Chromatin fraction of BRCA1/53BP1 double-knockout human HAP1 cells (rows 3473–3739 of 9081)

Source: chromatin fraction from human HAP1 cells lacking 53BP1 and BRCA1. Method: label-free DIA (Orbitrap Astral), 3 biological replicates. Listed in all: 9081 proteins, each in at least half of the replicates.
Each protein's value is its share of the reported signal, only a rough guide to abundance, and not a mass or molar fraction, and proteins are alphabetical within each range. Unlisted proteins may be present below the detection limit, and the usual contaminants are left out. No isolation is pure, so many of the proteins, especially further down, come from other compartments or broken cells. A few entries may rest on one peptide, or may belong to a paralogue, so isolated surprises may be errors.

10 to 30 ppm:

| gene | protein id | description |
| --- | --- | --- |
| AARS2 | Q5JTZ9 | Alanine--tRNA ligase, mitochondrial |
| ACAA1 | P09110 | 3-ketoacyl-CoA thiolase, peroxisomal |
| AK6 | Q9Y3D8 | Adenylate kinase isoenzyme 6 |
| AKT1 | P31749 | RAC-alpha serine/threonine-protein kinase |
| AKT1S1 | Q96B36 | Proline-rich AKT1 substrate 1 |
| ANKFY1 | Q9P2R3 | Rabankyrin-5 |
| ARHGAP1 | Q07960 | Rho GTPase-activating protein 1 |
| ARIH1 | Q9Y4X5 | E3 ubiquitin-protein ligase ARIH1 |
| ARL2BP | Q9Y2Y0 | ADP-ribosylation factor-like protein 2-binding protein |
| ATP1A3 | P13637 | Sodium/potassium-transporting ATPase subunit alpha-3 |
| AURKAIP1 | Q9NWT8 | Small ribosomal subunit protein mS38 |
| B4GALT1 | P15291 | Beta-1,4-galactosyltransferase 1 |
| BAIAP2L1 | Q9UHR4 | BAR/IMD domain-containing adapter protein 2-like 1 |
| BLM | P54132 | RecQ-like DNA helicase BLM |
| BPHL | Q86WA6 | Serine hydrolase BPHL |
| BPNT1 | O95861 | 3'(2'),5'-bisphosphate nucleotidase 1 |
| C19orf47 | Q8N9M1 | Uncharacterized protein C19orf47 |
| C6orf120 | Q7Z4R8 | UPF0669 protein C6orf120 |
| CADM1 | Q9BY67 | Cell adhesion molecule 1 |
| CASP3 | P42574 | Caspase-3 |
| CAST | P20810 | Calpastatin |
| CCDC85C | A6NKD9 | Coiled-coil domain-containing protein 85C |
| CCNA2 | P20248 | Cyclin-A2 |
| CCNB2 | O95067 | G2/mitotic-specific cyclin-B2 |
| CDC16 | Q13042 | Cell division cycle protein 16 homolog |
| CDC23 | Q9UJX2 | Cell division cycle protein 23 homolog |
| CDC42EP4 | Q9H3Q1 | Cdc42 effector protein 4 |
| CDC45 | O75419 | Cell division control protein 45 homolog |
| CDK5RAP1 | Q96SZ6 | Mitochondrial tRNA methylthiotransferase CDK5RAP1 |
| CENPK | Q9BS16 | Centromere protein K |
| CERS6 | Q6ZMG9 | Ceramide synthase 6 |
| CETN3 | O15182 | Centrin-3 |
| CGGBP1 | Q9UFW8 | CGG triplet repeat-binding protein 1 |
| CHD3/CHD5 | Q12873 | Chromodomain-helicase-DNA-binding protein 3 |
| CHMP1A | Q9HD42 | Charged multivesicular body protein 1a |
| CLASP1/CLASP2 | Q7Z460 | CLIP-associating protein 1 |
| CLCN3 | P51790 | H(+)/Cl(-) exchange transporter 3 |
| CMTM4 | Q8IZR5 | CKLF-like MARVEL transmembrane domain-containing protein 4 |
| COA3 | Q9Y2R0 | Cytochrome c oxidase assembly factor 3 homolog, mitochondrial |
| COA7 | Q96BR5 | Cytochrome c oxidase assembly factor 7 |
| COASY | Q13057 | Bifunctional coenzyme A synthase |
| COBLL1 | Q53SF7 | Cordon-bleu protein-like 1 |
| COG5 | Q9UP83 | Conserved oligomeric Golgi complex subunit 5 |
| COPS7A | Q9UBW8 | COP9 signalosome complex subunit 7a |
| COPS7B | Q9H9Q2 | COP9 signalosome complex subunit 7b |
| COQ5 | Q5HYK3 | 2-methoxy-6-polyprenyl-1,4-benzoquinol methylase, mitochondrial |
| COQ8A | Q8NI60 | Atypical kinase COQ8A, mitochondrial |
| COTL1 | Q14019 | Coactosin-like protein |
| CRACD | Q6ZU35 | Capping protein-inhibiting regulator of actin dynamics |
| CRYM | Q14894 | Ketimine reductase mu-crystallin |
| CSRP2 | Q16527 | Cysteine and glycine-rich protein 2 |
| CTSA | P10619 | Lysosomal protective protein |
| CTSZ | Q9UBR2 | Cathepsin Z |
| CUSTOS | Q96C57 | Protein CUSTOS |
| CWC27 | Q6UX04 | Spliceosome-associated protein CWC27 homolog |
| CYB5R1 | Q9UHQ9 | NADH-cytochrome b5 reductase 1 |
| DBNL | Q9UJU6 | Drebrin-like protein |
| DCUN1D5/DCUN1D4 | Q9BTE7 | DCN1-like protein 5 |
| DDX10 | Q13206 | Probable ATP-dependent RNA helicase DDX10 |
| DDX27 | Q96GQ7 | Probable ATP-dependent RNA helicase DDX27 |
| DDX31 | Q9H8H2 | ATP-dependent DNA helicase DDX31 |
| DDX4 | Q9NQI0 | Probable ATP-dependent RNA helicase DDX4 |
| DERPC | P0CG12 | Decreased expression in renal and prostate cancer protein |
| DGUOK | Q16854 | Deoxyguanosine kinase, mitochondrial |
| DMAP1 | Q9NPF5 | DNA methyltransferase 1-associated protein 1 |
| DNAJC2 | Q99543 | DnaJ homolog subfamily C member 2 |
| DNAJC3 | Q13217 | DnaJ homolog subfamily C member 3 |
| DNMT3B | Q9UBC3 | DNA (cytosine-5)-methyltransferase 3B |
| DPF1 | Q92782 | Zinc finger protein neuro-d4 |
| DUSP3 | P51452 | Dual specificity protein phosphatase 3 |
| DUSP9 | Q99956 | Dual specificity protein phosphatase 9 |
| EBNA1BP2 | Q99848 | Probable rRNA-processing protein EBP2 |
| ECPAS | Q5VYK3 | Proteasome adapter and scaffold protein ECM29 |
| ECT2 | Q9H8V3 | Protein ECT2 |
| EIF2B3 | Q9NR50 | Translation initiation factor eIF2B subunit gamma |
| ELOA | Q14241 | Elongin-A |
| EPB41L1 | Q9H4G0 | Band 4.1-like protein 1 |
| EPHB4/EPHA2/EPHB2/… | P54760 | Ephrin type-B receptor 4 |
| ERCC1 | P07992 | DNA excision repair protein ERCC-1 |
| FAH | P16930 | Fumarylacetoacetase |
| FAM234A | Q9H0X4 | Protein FAM234A |
| FBXO38 | Q6PIJ6 | F-box only protein 38 |
| FERMT1 | Q9BQL6 | Fermitin family homolog 1 |
| FXN | Q16595 | Frataxin, mitochondrial |
| GAA | P10253 | Lysosomal alpha-glucosidase |
| GINS2 | Q9Y248 | DNA replication complex GINS protein PSF2 |
| GIPC2 | Q8TF65 | PDZ domain-containing protein GIPC2 |
| GLB1L2 | Q8IW92 | Beta-galactosidase-1-like protein 2 |
| GNL3 | Q9BVP2 | Guanine nucleotide-binding protein-like 3 |
| GNPNAT1 | Q96EK6 | Glucosamine 6-phosphate N-acetyltransferase |
| GSK3A | P49840 | Glycogen synthase kinase-3 alpha |
| GSK3B | P49841 | Glycogen synthase kinase-3 beta |
| GTF2E1 | P29083 | General transcription factor IIE subunit 1 |
| H1-2 | P16403 | Histone H1.2 |
| HEBP1 | Q9NRV9 | Heme-binding protein 1 |
| HSPG2 | P98160 | Basement membrane-specific heparan sulfate proteoglycan core protein |
| IRF2BPL | Q9H1B7 | Probable E3 ubiquitin-protein ligase IRF2BPL |
| ISG20L2 | Q9H9L3 | Interferon-stimulated 20 kDa exonuclease-like 2 |
| ITGB5 | P18084 | Integrin beta-5 |
| ITM2B | Q9Y287 | Integral membrane protein 2B |
| KCTD15/KCTD1 | Q96SI1 | BTB/POZ domain-containing protein KCTD15 |
| KDM5C/KDM5D | P41229 | Lysine-specific demethylase 5C |
| KEAP1 | Q14145 | Kelch-like ECH-associated protein 1 |
| KIF16B | Q96L93 | Kinesin-like protein KIF16B |
| KLHL13/KLHL9 | Q9P2N7 | Kelch-like protein 13 |
| KNSTRN | Q9Y448 | Small kinetochore-associated protein |
| KNTC1 | P50748 | Kinetochore-associated protein 1 |
| LAMTOR5 | O43504 | Ragulator complex protein LAMTOR5 |
| LDAH | Q9H6V9 | Lipid droplet-associated hydrolase |
| LITAF | Q99732 | Lipopolysaccharide-induced tumor necrosis factor-alpha factor |
| LRP6 | O75581 | Low-density lipoprotein receptor-related protein 6 |
| MAGED4 | Q96JG8 | Melanoma-associated antigen D4 |
| MAN1A1 | P33908 | Mannosyl-oligosaccharide 1,2-alpha-mannosidase IA |
| MAP7D3 | Q8IWC1 | MAP7 domain-containing protein 3 |
| MCL1 | Q07820 | Induced myeloid leukemia cell differentiation protein Mcl-1 |
| MED1 | Q15648 | Mediator of RNA polymerase II transcription subunit 1 |
| MED19 | A0JLT2 | Mediator of RNA polymerase II transcription subunit 19 |
| MED24 | O75448 | Mediator of RNA polymerase II transcription subunit 24 |
| MED27 | Q6P2C8 | Mediator of RNA polymerase II transcription subunit 27 |
| MED8 | Q96G25 | Mediator of RNA polymerase II transcription subunit 8 |
| MEPCE | Q7L2J0 | 7SK snRNA methylphosphate capping enzyme |
| METTL18 | O95568 | Histidine protein methyltransferase 1 homolog |
| MGAT2 | Q10469 | Alpha-1,6-mannosyl-glycoprotein 2-beta-N-acetylglucosaminyltransferase |
| MGST1 | P10620 | Microsomal glutathione S-transferase 1 |
| MNT | Q99583 | Max-binding protein MNT |
| MOSPD2 | Q8NHP6 | Motile sperm domain-containing protein 2 |
| MPDZ | O75970 | Multiple PDZ domain protein |
| MPI | P34949 | Mannose-6-phosphate isomerase |
| MPST | P25325 | 3-mercaptopyruvate sulfurtransferase |
| MRPL30 | Q8TCC3 | Large ribosomal subunit protein uL30m |
| MYO1B | O43795 | Unconventional myosin-Ib |
| MYO6 | Q9UM54 | Unconventional myosin-VI |
| NACAD | O15069 | NAC-alpha domain-containing protein 1 |
| NDUFB4 | O95168 | NADH dehydrogenase [ubiquinone] 1 beta subcomplex subunit 4 |
| NEDD4L | Q96PU5 | E3 ubiquitin-protein ligase NEDD4-like |
| NGDN | Q8NEJ9 | Neuroguidin |
| NGLY1 | Q96IV0 | Peptide-N(4)-(N-acetyl-beta-glucosaminyl)asparagine amidase |
| NHLRC2 | Q8NBF2 | NHL repeat-containing protein 2 |
| NKAP | Q8N5F7 | NF-kappa-B-activating protein |
| NOP16 | Q9Y3C1 | Nucleolar protein 16 |
| NPC2 | P61916 | NPC intracellular cholesterol transporter 2 |
| NRM | Q8IXM6 | Nurim |
| NSD3 | Q9BZ95 | Histone-lysine N-methyltransferase NSD3 |
| NT5C | Q8TCD5 | 5'(3')-deoxyribonucleotidase, cytosolic type |
| OSTF1 | Q92882 | Osteoclast-stimulating factor 1 |
| OXSM | Q9NWU1 | 3-oxoacyl-[acyl-carrier-protein] synthase, mitochondrial |
| P3H1 | Q32P28 | Prolyl 3-hydroxylase 1 |
| PACSIN2 | Q9UNF0 | Protein kinase C and casein kinase substrate in neurons protein 2 |
| PAK4 | O96013 | Serine/threonine-protein kinase PAK 4 |
| PAXBP1 | Q9Y5B6 | PAX3- and PAX7-binding protein 1 |
| PDCD2L | Q9BRP1 | Programmed cell death protein 2-like |
| PDCL3 | Q9H2J4 | Phosducin-like protein 3 |
| PDP1 | Q9P0J1 | [Pyruvate dehydrogenase [acetyl-transferring]]-phosphatase 1, mitochondrial |
| PDPR | Q8NCN5 | Pyruvate dehydrogenase phosphatase regulatory subunit, mitochondrial |
| PEDS1 | A5PLL7 | Plasmanylethanolamine desaturase 1 |
| PER3 | P56645 | Period circadian protein homolog 3 |
| PEX11B | O96011 | Peroxisomal membrane protein 11B |
| PEX16 | Q9Y5Y5 | Peroxisomal membrane protein PEX16 |
| PGM1 | P36871 | Phosphoglucomutase-1 |
| PGP | A6NDG6 | Glycerol-3-phosphate phosphatase |
| PHF10 | Q8WUB8 | PHD finger protein 10 |
| PHF23 | Q9BUL5 | PHD finger protein 23 |
| PIBF1 | Q8WXW3 | Progesterone-induced-blocking factor 1 |
| PIEZO1 | Q92508 | Piezo-type mechanosensitive ion channel component 1 |
| PIH1D1 | Q9NWS0 | PIH1 domain-containing protein 1 |
| PIK3CA | P42336 | Phosphatidylinositol 4,5-bisphosphate 3-kinase catalytic subunit alpha isoform |
| PITHD1 | Q9GZP4 | PITH domain-containing protein 1 |
| PKP4 | Q99569 | Plakophilin-4 |
| PLAA | Q9Y263 | Phospholipase A-2-activating protein |
| PLBD2 | Q8NHP8 | Putative phospholipase B-like 2 |
| PLD6 | Q8N2A8 | Mitochondrial cardiolipin hydrolase |
| PLEKHA7 | Q6IQ23 | Pleckstrin homology domain-containing family A member 7 |
| PLOD2 | O00469 | Procollagen-lysine,2-oxoglutarate 5-dioxygenase 2 |
| PLXNA1 | Q9UIW2 | Plexin-A1 |
| PLXNA3/PLXNA1 | P51805 | Plexin-A3 |
| PMVK | Q15126 | Phosphomevalonate kinase |
| POFUT1 | Q9H488 | GDP-fucose protein O-fucosyltransferase 1 |
| POLG | P54098 | DNA polymerase subunit gamma-1 |
| POLR3C | Q9BUI4 | DNA-directed RNA polymerase III subunit RPC3 |
| POP4 | O95707 | Ribonuclease P protein subunit p29 |
| PPFIA2 | O75334 | Liprin-alpha-2 |
| PPOX | P50336 | Protoporphyrinogen oxidase |
| PPP1R14A | Q96A00 | Protein phosphatase 1 regulatory subunit 14A |
| PRKAR2B | P31323 | cAMP-dependent protein kinase type II-beta regulatory subunit |
| PRKD1/PRKD2/PRKD3 | Q15139 | Serine/threonine-protein kinase D1 |
| PRKRIP1 | Q9H875 | PRKR-interacting protein 1 |
| PRRC1 | Q96M27 | Protein PRRC1 |
| PUSL1 | Q8N0Z8 | tRNA pseudouridine synthase-like 1 |
| RAB29/RAB38/RAB32 | O14966 | Ras-related protein Rab-7L1 |
| RABGGTB | P53611 | Geranylgeranyl transferase type-2 subunit beta |
| RAD1 | O60671 | Cell cycle checkpoint protein RAD1 |
| RANBP6 | O60518 | Ran-binding protein 6 |
| RHOF | Q9HBH0 | Rho-related GTP-binding protein RhoF |
| RHPN2 | Q8IUC4 | Rhophilin-2 |
| RLF | Q13129 | Zinc finger protein Rlf |
| RMI1 | Q9H9A7 | RecQ-mediated genome instability protein 1 |
| RNF25 | Q96BH1 | E3 ubiquitin-protein ligase RNF25 |
| RNPC3 | Q96LT9 | RNA-binding region-containing protein 3 |
| RPS19BP1 | Q86WX3 | Active regulator of SIRT1 |
| RPUSD2 | Q8IZ73 | Pseudouridylate synthase RPUSD2 |
| RSRC1 | Q96IZ7 | Serine/Arginine-related protein 53 |
| RTN4IP1 | Q8WWV3 | NAD(P)H oxidoreductase RTN4IP1, mitochondrial |
| SEC11C | Q9BY50 | Signal peptidase complex catalytic subunit SEC11C |
| SEC23IP | Q9Y6Y8 | SEC23-interacting protein |
| SELENOO | Q9BVL4 | Protein adenylyltransferase SelO, mitochondrial |
| SEMA6A | Q9H2E6 | Semaphorin-6A |
| SETDB1 | Q15047 | Histone-lysine N-methyltransferase SETDB1 |
| SLC12A6 | Q9UHW9 | Solute carrier family 12 member 6 |
| SLC12A9 | Q9BXP2 | Solute carrier family 12 member 9 |
| SLC25A19 | Q9HC21 | Mitochondrial thiamine pyrophosphate carrier |
| SLC25A20 | O43772 | Mitochondrial carnitine/acylcarnitine carrier protein |
| SLC43A2 | Q8N370 | Large neutral amino acids transporter small subunit 4 |
| SLC7A11 | Q9UPY5 | Cystine/glutamate transporter |
| SLC9A1 | P19634 | Sodium/hydrogen exchanger 1 |
| SNCA | P37840 | Alpha-synuclein |
| SORBS3 | O60504 | Vinexin |
| SPC24 | Q8NBT2 | Kinetochore protein Spc24 |
| SRBD1 | Q8N5C6 | S1 RNA-binding domain-containing protein 1 |
| SRC | P12931 | Proto-oncogene tyrosine-protein kinase Src |
| STAM | Q92783 | Signal transducing adapter molecule 1 |
| STARD3NL | O95772 | STARD3 N-terminal-like protein |
| STAT1 | P42224 | Signal transducer and activator of transcription 1-alpha/beta |
| STX2 | P32856 | Syntaxin-2 |
| SUCO | Q9UBS9 | SUN domain-containing ossification factor |
| TAF2 | Q6P1X5 | Transcription initiation factor TFIID subunit 2 |
| TAX1BP3 | O14907 | Tax1-binding protein 3 |
| TBL1X | O60907 | F-box-like/WD repeat-containing protein TBL1X |
| TCF25 | Q9BQ70 | Ribosome quality control complex subunit TCF25 |
| TEAD1/TEAD3/TEAD4/… | P28347 | Transcriptional enhancer factor TEF-1 |
| TET1 | Q8NFU7 | Methylcytosine dioxygenase TET1 |
| TFB2M | Q9H5Q4 | Dimethyladenosine transferase 2, mitochondrial |
| TFE3 | P19532 | Transcription factor E3 |
| THG1L | Q9NWX6 | Probable tRNA(His) guanylyltransferase |
| THUMPD1 | Q9NXG2 | THUMP domain-containing protein 1 |
| TIGAR | Q9NQ88 | Fructose-2,6-bisphosphatase TIGAR |
| TIMMDC1 | Q9NPL8 | Complex I assembly factor TIMMDC1, mitochondrial |
| TIPIN | Q9BVW5 | TIMELESS-interacting protein |
| TMEM47 | Q9BQJ4 | Transmembrane protein 47 |
| TMOD1 | P28289 | Tropomodulin-1 |
| TMUB2 | Q71RG4 | Transmembrane and ubiquitin-like domain-containing protein 2 |
| TNFRSF10B | O14763 | Tumor necrosis factor receptor superfamily member 10B |
| TOM1 | O60784 | Target of Myb1 membrane trafficking protein |
| TPP1 | O14773 | Tripeptidyl-peptidase 1 |
| TPP2 | P29144 | Tripeptidyl-peptidase 2 |
| TRIP6 | Q15654 | Thyroid receptor-interacting protein 6 |
| TSNAX | Q99598 | Translin-associated protein X |
| TTC17 | Q96AE7 | Tetratricopeptide repeat protein 17 |
| TXLNG | Q9NUQ3 | Gamma-taxilin |
| UBA3 | Q8TBC4 | NEDD8-activating enzyme E1 catalytic subunit |
| UBE2D4/UBE2D1 | Q9Y2X8 | Ubiquitin-conjugating enzyme E2 D4 |
| UFM1 | P61960 | Ubiquitin-fold modifier 1 |
| USP22 | Q9UPT9 | Ubiquitin carboxyl-terminal hydrolase 22 |
| USP47 | Q96K76 | Ubiquitin carboxyl-terminal hydrolase 47 |
| UTP3 | Q9NQZ2 | Something about silencing protein 10 |
| VARS2 | Q5ST30 | Valine--tRNA ligase, mitochondrial |
| VPS4A | Q9UN37 | Vacuolar protein sorting-associated protein 4A |
| WNK1 | Q9H4A3 | Serine/threonine-protein kinase WNK1 |
| WRAP53 | Q9BUR4 | Telomerase Cajal body protein 1 |
| WRNIP1 | Q96S55 | ATPase WRNIP1 |
| XPC | Q01831 | DNA repair protein complementing XP-C cells |
| XPO4 | Q9C0E2 | Exportin-4 |
| XRCC1 | P18887 | DNA repair protein XRCC1 |
| XXYLT1 | Q8NBI6 | Xyloside xylosyltransferase 1 |
| YAP1 | P46937 | Transcriptional coactivator YAP1 |
| ZNF346 | Q9UL40 | Zinc finger protein 346 |
| ZNF451 | Q9Y4E5 | E3 SUMO-protein ligase ZNF451 |
| ZNF598 | Q86UK7 | E3 ubiquitin-protein ligase ZNF598 |